# Caenorhabditis elegans lgc-34 – Ligand-Gated ion Channel

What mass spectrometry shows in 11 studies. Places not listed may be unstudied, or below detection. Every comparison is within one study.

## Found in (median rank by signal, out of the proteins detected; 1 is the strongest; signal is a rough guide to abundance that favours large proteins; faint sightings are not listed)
whole animal | #2100 of 5500 (2 studies, 1300 to 2900)
whole organism | #2100 of 5100 (3 studies, 1800 to 2900)
young adult | #2200 of 5200 (2 studies, 1800 to 2600)
whole body | #2500 of 5100 (3 studies, 1200 to 3200)
dauer larva | #2100 of 3100 (1 study)

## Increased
day 15 vs day 1 of adulthood, wild type [whole adult C. elegans worms]: 1.5× (n=4)